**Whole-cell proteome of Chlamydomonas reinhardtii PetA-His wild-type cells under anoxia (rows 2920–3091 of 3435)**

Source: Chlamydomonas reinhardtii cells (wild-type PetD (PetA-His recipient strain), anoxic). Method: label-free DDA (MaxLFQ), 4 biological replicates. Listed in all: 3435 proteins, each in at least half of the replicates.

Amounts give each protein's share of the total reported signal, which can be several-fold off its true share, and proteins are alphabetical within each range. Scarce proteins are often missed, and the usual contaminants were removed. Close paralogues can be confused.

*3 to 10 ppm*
gene,protein name
CHLRE_01g010848v5,__unknown protein__
CHLRE_01g013300v5,DEG10 Deg protease
CHLRE_01g017650v5,FAP34 Flagellar Associated Protein 34 aka RIB30 aka Cre01.g017650_4532.1 aka Cre01.g017650.t2.1
CHLRE_01g022250v5,MRPL3 Mitochondrial ribosomal protein L3
CHLRE_01g032150v5,FAP187 Flagellar Associated Protein 187 aka Cre01.g032150_4532.1
CHLRE_01g038250v5,SDC1 Serine decarboxylase aka Cre01.g038250_4532.1
CHLRE_01g039900v5,TRZ4 RNase Z-like protein
CHLRE_01g045350v5,DRC5 Nexin-dynein regulatory complex 5 aka Cre01.g045350_4532.1
CHLRE_01g046850v5,UBC13 E2 Ubiquitin conjugating enzyme aka Cre01.g046850_4532.1
CHLRE_02g074150v5,COP5 Chlamoypsin 5
CHLRE_02g074900v5,__unknown protein__ aka Cre02.g074900_4532.1
CHLRE_02g077550v5,Pherophorin domain-containing protein
CHLRE_02g084650v5,__unknown protein__ aka Cre02.g084650_4532.1
CHLRE_02g092500v5,"UPF1 UPF1-like RNA helicase, NMD protein aka Cre02.g092500_4532.2"
CHLRE_02g093300v5,__unknown protein__ aka Cre02.g093300_4532.2
CHLRE_02g097300v5,__unknown protein__
CHLRE_02g098150v5,XYK1 Xylulose kinase
CHLRE_02g104550v5,Paf1 complex subunit CDC73 aka Cre02.g104550_4532.1
CHLRE_02g106750v5,MRPS9 Mitochondrial ribosomal protein S9 aka Cre02.g106750_4532.1
CHLRE_02g110500v5,__unknown protein__
CHLRE_02g113700v5,__unknown protein__
CHLRE_02g114850v5,__unknown protein__
CHLRE_02g115950v5,__unknown protein__ aka Cre02.g115950_4532.1
CHLRE_02g141250v5,Phosphoprotein phosphatase 2C-related aka Cre02.g141250_4532.3 aka Cre02.g141250_4532.2 aka Cre02.g141250_4532.4
CHLRE_02g141706v5,__unknown protein__
CHLRE_02g144005v5,__unknown protein__ aka Cre02.g144005_4532.1
CHLRE_02g146050v5,ATO2 Acetyl-CoA acyltransferase aka Cre02.g146050_4532.1
CHLRE_02g146600v5,AP4M4 Mu4-Adaptin aka Cre02.g146600_4532.1
CHLRE_03g152950v5,PUS12 RNA pseudouridine synthase aka Cre03.g152950_4532.1
CHLRE_03g155051v5,Sphinganine-1-phosphate aldolase/lyase aka Cre03.g155051_4532.1
CHLRE_03g158500v5,__unknown protein__
CHLRE_03g161550v5,FAP55 Flagellar Associated Protein 55 aka Cre03.g161550_4532.1
CHLRE_03g163700v5,__unknown protein__ aka POB26 aka Cre03.g163700_4532.1
CHLRE_03g174500v5,HDZ1 Zygote-specific homeobox protein aka Cre03.g174500_4532.1
CHLRE_03g175000v5,RPH3 3'-5' Exoribonuclease PH component of the Exosome aka Cre03.g175000_4532.1
CHLRE_03g182350v5,__unknown protein__ aka Cre03.g182350_4532.1
CHLRE_03g194150v5,__unknown protein__ aka Cre03.g194150_4532.1
CHLRE_03g201300v5,"SSA10 cilia-sensing, structure and/or assembly aka Cre03.g201300_4532.1"
CHLRE_03g201327v5,Aldo/keto reductase aka Cre03.g201327_4532.1
CHLRE_03g203750v5,COG3 Component of oligomeric golgi complex aka Cre03.g203750_4532.1
CHLRE_03g204950v5,__unknown protein__ aka Cre03.g204950_4532.1
CHLRE_04g215350v5,__unknown protein__ aka Cre04.g215350_4532.1
CHLRE_04g221450v5,PHC54 Pherophorin-chlamydomonas homolog 54 aka Cre04.g221450_4532.1
CHLRE_05g244350v5,__unknown protein__
CHLRE_06g255950v5,__unknown protein__
CHLRE_06g267700v5,SPP1B Signal peptide peptidase aka Cre06.g267700_4532.1
CHLRE_06g271900v5,__unknown protein__ aka Cre06.g271900_4532.1 aka Cre06.g271900.t2.1
CHLRE_06g278090v5,MRPL1 Mitochondrial ribosomal protein L1
CHLRE_06g278126v5,__unknown protein__
CHLRE_06g278173v5,OPR59 OctotricoPeptide Repeat protein 59
CHLRE_06g283800v5,__unknown protein__ aka Cre06.g283800_4532.1
CHLRE_06g284000v5,__unknown protein__ aka Cre06.g284000_4532.1
CHLRE_06g292400v5,SOUL5 DUF2358 domain protein aka Cre06.g292400_4532.1
CHLRE_06g296500v5,__unknown protein__ aka Cre06.g296500_4532.1
CHLRE_06g298300v5,MRL1 rbcL mRNA stabilization factor aka Cre06.g298300_4532.1
CHLRE_06g300650v5,__unknown protein__ aka Cre06.g300650_4532.1 aka Cre06.g300650_4532.2
CHLRE_06g301150v5,__unknown protein__ aka Cre06.g301150_4532.1 aka Cre06.g301150_4532.2 aka Cre06.g301150_4532.4 aka Cre06.g301150_4532.3
CHLRE_06g303650v5,__unknown protein__ aka Cre06.g303650_4532.1
CHLRE_06g305600v5,Alcohol dehydrogenase
CHLRE_06g307100v5,AKC2 conserved protein related to ABC1/COQ8 putative ser/thr kinase aka Cre06.g307100_4532.1
CHLRE_06g307250v5,__unknown protein__ aka Cre06.g307250_4532.1
CHLRE_07g313164v5,__unknown protein__ aka Cre07.g313164_4532.1
CHLRE_07g318000v5,__unknown protein__
CHLRE_07g319950v5,__unknown protein__ aka Cre07.g319950_4532.1
CHLRE_07g324000v5,__unknown protein__ aka NUP160 aka Cre07.g324000_4532.1
CHLRE_07g326600v5,PDI6 Protein disulfide isomerase
CHLRE_07g331250v5,__unknown protein__
CHLRE_07g347400v5,__unknown protein__
CHLRE_07g351300v5,__unknown protein__ aka Cre07.g351300_4532.1
CHLRE_07g351700v5,__unknown protein__ aka Cre07.g351700_4532.1
CHLRE_07g354551v5,FAP65 Flagellar Associated Protein 65 aka Cre07.g354551_4532.1
CHLRE_08g358563v5,__unknown protein__
CHLRE_08g359300v5,PHO1 Alkaline phosphatase aka Cre08.g359300_4532.1
CHLRE_08g362000v5,FAP72 Flagellar Associated Membrane Protein 72
CHLRE_08g372500v5,__unknown protein__ aka Cre08.g372500_4532.1
CHLRE_08g375650v5,__unknown protein__ aka CNS1 aka Cre08.g375650_4532.1
CHLRE_08g381450v5,OPR35 OctotricoPeptide Repeat Protein
CHLRE_08g383101v5,FAP324 Flagellar Associated Protein 324
CHLRE_08g383550v5,__unknown protein__ aka Cre08.g383550_4532.1
CHLRE_09g386113v5,__unknown protein__ aka Cre09.g386113_4532.1
CHLRE_09g386731v5,__unknown protein__
CHLRE_09g386732v5,__unknown protein__ aka Cre09.g386732_4532.1
CHLRE_09g387912v5,FAP139 Coiled-Coil Flagellar Associated Protein 139
CHLRE_09g389450v5,__unknown protein__ aka Cre09.g389450_4532.1 aka Cre09.g389450_4532.2
CHLRE_09g392800v5,__unknown protein__ aka POB24 aka Cre09.g392800_4532.1
CHLRE_09g393450v5,FAP233 Flagellar Associated Protein 233 aka Cre09.g393450_4532.1
CHLRE_09g398650v5,__unknown protein__ aka Cre09.g398650_4532.1
CHLRE_09g400293v5,__unknown protein__
CHLRE_09g401350v5,__unknown protein__
CHLRE_09g402800v5,__unknown protein__
CHLRE_09g416250v5,"MYO2 Myosin heavy chain, class VIII aka Cre09.g416250_4532.1"
CHLRE_10g428350v5,__unknown protein__
CHLRE_10g428550v5,"Putative bifunctional enzyme 6-hydroxymethyl-7,8-dihydropterin pyrophosphokinase/7,8-dihydropteroate synthase aka Cre10.g428550_4532.1"
CHLRE_10g431950v5,__unknown protein__ aka Cre10.g431950_4532.1
CHLRE_10g441500v5,__unknown protein__ aka Cre10.g441500_4532.1
CHLRE_10g444450v5,"SSA17 cilia-sensing, structure and/or assembly aka Cre10.g444450_4532.1"
CHLRE_10g446350v5,CGLD14 Conserved in the Green Lineage and Diatoms aka Cre10.g446350_4532.1
CHLRE_10g464050v5,__unknown protein__ aka Cre10.g464050_4532.1
CHLRE_10g464650v5,CGL36 Conserved in the Green Lineage aka Cre10.g464650_4532.1
CHLRE_10g466700v5,__unknown protein__ aka Cre10.g466700_4532.1
CHLRE_11g467543v5,__unknown protein__ aka Cre11.g467543_4532.1
CHLRE_11g467688v5,__unknown protein__
CHLRE_11g475450v5,__unknown protein__ aka Cre11.g475450_4532.1
CHLRE_11g477625v5,CHLH2 Magnesium chelatase subunit H aka Cre11.g477625_4532.1
CHLRE_11g482600v5,__unknown protein__ aka Cre11.g482600_4532.1
CHLRE_12g488450v5,VSP3 Hydroxyproline-rich cell wall glycoprotein aka Cre12.g488450_4532.1
CHLRE_12g493550v5,THK3 Thymidine kinase aka Cre12.g493550_4532.1
CHLRE_12g493900v5,__unknown protein__
CHLRE_12g494000v5,"CGL82 Conserved, expressed protein with meprin and TRAF homology domain aka Cre12.g494000_4532.1 aka Cre12.g494000_4532.2"
CHLRE_12g497400v5,CGL119 possible RNA polymerase III subunit aka Cre12.g497400_4532.1
CHLRE_12g513600v5,__unknown protein__ aka SGTA1 aka Cre12.g513600_4532.1
CHLRE_12g515150v5,__unknown protein__ aka Cre12.g515150_4532.1
CHLRE_12g515500v5,__unknown protein__ aka Cre12.g515500_4532.1
CHLRE_12g515600v5,__unknown protein__
CHLRE_12g515700v5,__unknown protein__ aka Cre12.g515700_4532.1
CHLRE_12g524600v5,__unknown protein__ aka Cre12.g524600_4532.1
CHLRE_12g527050v5,__unknown protein__ aka Cre12.g527050_4532.1 aka Cre12.g527050_4532.2
CHLRE_12g531700v5,Adenosine/AMP deaminase aka Cre12.g531700_4532.1
CHLRE_12g532450v5,__unknown protein__ aka Cre12.g532450_4532.1
CHLRE_12g536900v5,__unknown protein__ aka Cre12.g536900_4532.1
CHLRE_12g540076v5,__unknown protein__ aka Cre12.g540076_4532.1
CHLRE_12g541850v5,__unknown protein__ aka Cre12.g541850_4532.1
CHLRE_12g542300v5,GLYK1 Glycerate kinase aka Cre12.g542300_4532.1
CHLRE_12g545850v5,FAP363 Flagellar Associated protein 363 aka Cre12.g545850_4532.1
CHLRE_12g548200v5,__unknown protein__ aka Cre12.g548200_4532.1
CHLRE_12g549050v5,STR1 Strictosidine synthase aka Cre12.g549050_4532.3
CHLRE_12g560800v5,__unknown protein__ aka Cre12.g560800_4532.1
CHLRE_13g563950v5,__unknown protein__
CHLRE_13g566150v5,RMR1 Putative RNA 2'-O ribose methyltransferase aka Cre13.g566150_4532.1
CHLRE_13g573150v5,Purine 5'-nucleotidase aka Cre13.g573150_4532.3 aka Cre13.g573150_4532.4 aka Cre13.g573150_4532.2
CHLRE_13g575750v5,__unknown protein__ aka Cre13.g575750_4532.2
CHLRE_13g583600v5,DGD1 galactolipid galactosyltransferase aka Cre13.g583600_4532.1
CHLRE_13g587000v5,__unknown protein__ aka Cre13.g587000_4532.1
CHLRE_13g592400v5,LCI21 Low-CO2-inducible protein 21 aka Cre13.g592400_4532.2
CHLRE_13g603176v5,__unknown protein__
CHLRE_13g607450v5,DAK1 Dihydroxyacetone kinase aka Cre13.g607450_4532.1
CHLRE_14g611517v5,__unknown protein__
CHLRE_14g611700v5,PLAP8 Plastid lipid associated protein
CHLRE_14g615450v5,__unknown protein__ aka MRPL117 aka Cre14.g615450_4532.1
CHLRE_14g617300v5,PSL3 Signal peptide peptidase-like protein aka Cre14.g617300_4532.1 aka Cre14.g617300_4532.2
CHLRE_14g617450v5,HSP22E Heat shock protein 22E aka Cre14.g617450_4532.1
CHLRE_16g648350v5,PDY2 Proline dehydrogenase aka Cre16.g648350_4532.1
CHLRE_16g653300v5,bZIP transcription factor aka Cre16.g653300_4532.1
CHLRE_16g662250v5,__unknown protein__
CHLRE_16g662750v5,__unknown protein__ aka THB11 aka Cre16.g662750_4532.1
CHLRE_16g671400v5,ARS1 Periplasmic arylsulfatase
CHLRE_16g679900v5,XRN3 5' to 3' exoribonuclease aka Cre16.g679900_4532.1
CHLRE_16g684250v5,__unknown protein__
CHLRE_16g687854v5,FAP5 fasciclin-domain protein aka Cre16.g687854_4532.1
CHLRE_16g689535v5,__unknown protein__
CHLRE_16g689983v5,__unknown protein__ aka Cre16.g689983_4532.1
CHLRE_16g690450v5,FAP266 Flagellar Associated Protein 266 aka Cre16.g690450_4532.1
CHLRE_17g696850v5,__unknown protein__ aka POB16 aka Cre17.g696850_4532.1
CHLRE_17g705550v5,__unknown protein__ aka Cre17.g705550_4532.1
CHLRE_17g705850v5,GGK2 Glutamate 5-kinase aka PROB2 aka Cre17.g705850_4532.1
CHLRE_17g717750v5,TRX24 Thioredoxin-like aka Cre17.g717750_4532.1
CHLRE_17g722250v5,Putative rRNA (guanine-N2-)-methyltransferase
CHLRE_17g739752v5,FTSHI1 Chloroplast-import FtsH-like ATPase aka Cre17.g739752_4532.4 aka Cre17.g739752_4532.3 aka Cre17.g739752_4532.2
CHLRE_17g745147v5,__unknown protein__ aka Cre17.g745147_4532.1
Cre02.g084300.t1.2,COQ5C Phylloquinone biosynthesis methyltransferase aka Cre02.g084300_4532.1
Cre02.g110950.t1.1,DIC5 WD-Repeat Intermediate Chain of Dynein 1b aka Cre02.g110950_4532.1
Cre02.g116400.t1.1,DII7 Inner Arm Dynein interacting protein aka FAP120 aka Cre02.g116400_4532.1
Cre05.g245450.t1.2,COQ5A Ubiquinone/menaquinone biosynthesis methyltransferase aka Cre05.g245450_4532.1
Cre06.g253300.t1.2,__unknown protein__
Cre07.g800860_4532.1,__unknown protein__
Cre09.g394880.t1.1,__unknown protein__ aka Cre09.g394880_4532.1
Cre10.g435500.t1.1,EFT2 elongation factor Ts-like protein aka Cre10.g435500_4532.1
Cre10.g452900.t1.2,SMY2 Sphingomyelin phosphodiesterase/sphingomylinase aka Cre10.g452900_4532.1
Cre12.g533000.t1.2,"PHR1 CPD photolyase, class II aka Cre12.g533000_4532.1"
Cre23.g802172_4532.1,__unknown protein__ aka Cre23.g802172_4532.2
DHC10,"Dynein-1-beta heavy chain, flagellar inner arm I1 complex"
PETF,"Ferredoxin, chloroplastic"